## Os03g0350100 Os03g0350100 protein in Oryza sativa

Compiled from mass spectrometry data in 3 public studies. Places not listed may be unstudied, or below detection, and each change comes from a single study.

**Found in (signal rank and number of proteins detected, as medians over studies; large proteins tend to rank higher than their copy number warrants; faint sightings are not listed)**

seed: no. 1300 of 6000 (1 study)
leaf: no. 2000 of 7700 (2 studies, 1600 to 2400)

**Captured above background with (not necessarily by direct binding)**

pull-downs from native extracts of 2-week-old rice seedlings | pull-down from GPX1-overexpressing line vs wild type | 4× (n=3)